Rhodotorula toruloides Zuotin (RHTO_06807) [M7XU58]

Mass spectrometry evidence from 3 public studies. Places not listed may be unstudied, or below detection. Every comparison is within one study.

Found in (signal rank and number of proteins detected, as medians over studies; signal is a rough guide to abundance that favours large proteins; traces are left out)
• cultured cells | rank 380 of 2800 (3 studies, 300 to 500)

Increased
• Rhodotorula toruloides cells grown on xylose in batch bioreactors | adapted strain with 20 mmol/L H2O2 (171 h) vs parental strain without H2O2 (168 h), both in late stationary phase | 1.5-fold (n=3)

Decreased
• Rhodotorula toruloides cells grown on xylose in batch bioreactors | 120 h stationary phase vs 48 h exponential phase | 1.9-fold (n=3)
• Rhodotorula toruloides cells grown on xylose in batch bioreactors | 168 h late stationary phase vs 48 h exponential phase | 2.2-fold (n=3)